Title: Arabidopsis thaliana Callose synthase 2 (CALS2) [Q9SL03]

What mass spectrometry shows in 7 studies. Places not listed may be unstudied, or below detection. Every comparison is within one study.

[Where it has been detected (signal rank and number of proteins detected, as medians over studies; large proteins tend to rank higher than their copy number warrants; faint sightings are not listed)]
• embryo  rank 470 of 1900 (1 study)
• leaf  rank 2000 of 4300 (1 study)
• root  rank 4100 of 7600 (3 studies, 2700 to 5000)
• seed  rank 5300 of 7800 (1 study)

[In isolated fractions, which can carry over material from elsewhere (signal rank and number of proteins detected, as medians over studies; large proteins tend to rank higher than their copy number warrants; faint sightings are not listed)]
• root, plasma membrane  rank 340 of 4800 (1 study)